## Protein content of blood platelets from healthy human donors [1-375 of 1876]

Platelets were isolated from the blood of healthy adults, who served as the control group in a study of platelet size and function in systemic lupus erythematosus. Platelets are anucleate cell fragments shed by megakaryocytes. They carry a dense actin-myosin cytoskeleton, adhesion receptors such as integrin alpha-IIb/beta-3 and glycoprotein Ib, and granules that store clotting and inflammatory proteins.

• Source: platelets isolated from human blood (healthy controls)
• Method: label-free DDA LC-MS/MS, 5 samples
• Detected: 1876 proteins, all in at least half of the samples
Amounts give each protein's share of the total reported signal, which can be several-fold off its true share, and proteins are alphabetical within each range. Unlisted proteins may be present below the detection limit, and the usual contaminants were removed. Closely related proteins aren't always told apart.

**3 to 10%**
• ACTG1
• FLNA
• MYH9
• PPBP
• THBS1
• TLN1

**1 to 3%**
• ACTN1
• F13A1
• FERMT3
• FGA
• FGB
• FGG
• ITGA2B
• ITGB3
• PFN1
• VCL
• YWHAZ

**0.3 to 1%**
• ALDOA
• CAP1
• CAVIN2
• CFL1
• ENO1
• GAPDH
• GP1BA
• GPI
• GSN
• ILK
• LDHB
• MMRN1
• MYL6
• PARVB
• PDIA3
• PF4
• PKM
• PLEK
• PPIA
• RSU1
• STOM
• TAGLN2
• TPM4
• TUBA4A
• TUBB1
• VWF
• WDR1

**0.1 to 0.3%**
• ACTN4
• ACTR2
• ACTR3
• ARHGDIB
• ARPC1B
• ARPC2
• ATP2A3
• ATP5F1A
• ATP5F1B
• BCAP31
• BIN2
• CALD1
• CALM3
• CALR
• CANX
• CAPN1
• CAPZB
• CD36
• CLIC1
• CLTC
• CORO1A
• CORO1C
• COTL1
• DNM1L
• F5
• FASN
• GP1BB
• GP5
• GP9
• GSTO1
• HK1
• HSP90AA1
• HSP90B1
• HSPA1B
• HSPA5
• HSPA8
• IDH2
• IQGAP2
• ITGB1
• LDHA
• LIMS1
• LTBP1
• MSN
• P4HB
• PDLIM1
• PECAM1
• PGK1
• PNP
• PPIB
• PRDX6
• RAB27B
• RAP1B
• RTN4
• SERPINB1
• SH3BGRL3
• SLC2A3
• SPARC
• STXBP2
• TPM1
• TPM3
• TUBB
• UNC13D
• VASP
• VCP
• YWHAE
• YWHAG

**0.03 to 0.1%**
• ACLY
• ACTBL2
• ADAM10
• ADH5
• ALOX12
• APP
• ARHGAP1
• ARHGAP18
• ARHGDIA
• ARL6IP5
• ARPC3
• ARPC4
• ARRB1
• ATP2A2
• ATP5PB
• B2M
• BTK
• C3
• CA2
• CALU
• CAPZA1
• CAPZA2
• CAT
• CCT2
• CCT3
• CCT4
• CCT5
• CCT6A
• CCT8
• CD47
• CD9
• CDC42
• CLIC4
• CLU
• CNN2
• CORO1B
• CRKL
• CS
• CSRP1
• CTTN
• CYB5R3
• CYCS
• CYFIP1
• DBN1
• DBNL
• DIAPH1
• EEF1A1
• EEF1G
• EHD1
• EHD3
• EIF5A
• EMILIN1
• ESYT1
• F11R
• FHL1
• FHOD1
• FLII
• FN1
• FYB1
• G6PD
• GANAB
• GDI1
• GDI2
• GNAI2
• GNAQ
• GNB1
• GPD2
• GPX1
• GRB2
• GSTP1
• HADHA
• HBA1
• HBB
• HPSE
• HSD17B4
• HSP90AB1
• HSPB1
• HSPD1
• INF2
• ITGA2
• ITGA6
• KIF2A
• KPNB1
• LASP1
• LGALSL
• LRBA
• MAOB
• MAPRE1
• MAPRE2
• MDH1
• MDH2
• ME2
• MGLL
• MTPN
• MYL9
• MYLK
• NAP1L1
• NAPA
• NEXN
• NID1
• NMT1
• NNT
• PACSIN2
• PARK7
• PCSK6
• PDCD6IP
• PDE5A
• PDIA4
• PDIA6
• PDLIM7
• PFKP
• PGD
• PGM1
• PLEC
• POTEJ
• PPIF
• PPP2R1A
• PRDX1
• PRDX5
• PRKAR1A
• PROS1
• PSTPIP2
• PTGS1
• PTPN6
• PTPRJ
• PYGB
• PYGL
• RAB10
• RAB14
• RAB1B
• RAB32
• RAB7A
• RASA3
• RASGRP2
• RNH1
• ROCK2
• RPN1
• RPS27A
• S100A4
• SACM1L
• SELP
• SEPTIN2
• SEPTIN7
• SH3BGRL
• SKAP2
• SLC25A3
• SND1
• SOD1
• SPTBN1
• SRC
• STIP1
• SYTL4
• TALDO1
• TBXAS1
• TCP1
• TF
• TGFB1
• TJP2
• TKT
• TLN2
• TMOD3
• TPI1
• TPP2
• TREML1
• TUBA8
• TUBB4B
• TWF2
• TXN
• TYMP
• UBA1
• UBA7
• UBASH3B
• UGGT1
• UGP2
• VDAC2
• VDAC3
• WDR44
• YARS1
• YWHAB
• YWHAH
• YWHAQ
• ZYX

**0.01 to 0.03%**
• ACADVL
• ACO2
• AK1
• AKR7A2
• ALDOC
• AMPD2
• ANO6
• ANXA11
• ANXA5
• ANXA7
• AP1G1
• AP1M1
• ARF4
• ARHGAP45
• ARPC5
• ATIC
• ATP5F1C
• ATP6V1A
• CAND1
• CAPNS1
• CCT7
• CKAP5
• CLINT1
• CNDP2
• COPA
• COX4I1
• CSK
• DARS1
• DCTN1
• DPYSL2
• DSTN
• DUSP3
• ENDOD1
• ERAP1
• ERP29
• ERP44
• GNA13
• HADH
• HADHB
• HSPA9
• HSPE1
• HYOU1
• LIMS2
• LYN
• MLEC
• MPIG6B
• MYH14
• NHERF1
• NPEPPS
• P0DOX5 (Immunoglobulin gamma-1 heavy chain)
• PCMT1
• PDCD10
• PDLIM5
• PF4V1
• PGAM1
• PHB2
• PIP4K2A
• PLG
• PPM1A
• PRDX3
• PRKCD
• PRKCSH
• PSMA1
• RAB1A
• RAC1
• RAC2
• RDH11
• RPN2
• SAR1A
• SERPINA1
• SNAP23
• SNCA
• SOD2
• SPTB
• SRGN
• STIM1
• STX11
• SYK
• TBCA
• TMEM40
• TPT1
• UBE2L3
• VAPA

Actin, filamin-A, talin-1 and myosin-9 lead the list, reflecting the contractile cytoskeleton that drives platelet shape change and clot retraction. Alpha-granule cargo (platelet basic protein, thrombospondin-1, platelet factor 4, multimerin-1, von Willebrand factor) and the fibrinogen receptor integrin alpha-IIb/beta-3 also rank high. Fibrinogen is partly stored in platelet granules, but some of it likely comes from plasma carried over during isolation.